Title: PKD2L2 (Polycystin 2 like 2, transient receptor potential cation channel), Sus scrofa

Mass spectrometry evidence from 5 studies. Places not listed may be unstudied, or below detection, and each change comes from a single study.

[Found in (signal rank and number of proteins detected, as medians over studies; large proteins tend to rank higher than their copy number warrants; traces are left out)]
  sperm | #44 of 1500 (2 studies, 21 to 67)
  sperm | #55 of 1700 (1 study)

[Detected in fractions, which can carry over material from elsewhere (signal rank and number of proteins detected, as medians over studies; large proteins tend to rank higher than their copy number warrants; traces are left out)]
  seminal plasma, extracellular vesicles | #270 of 1400 (2 studies, 260 to 280)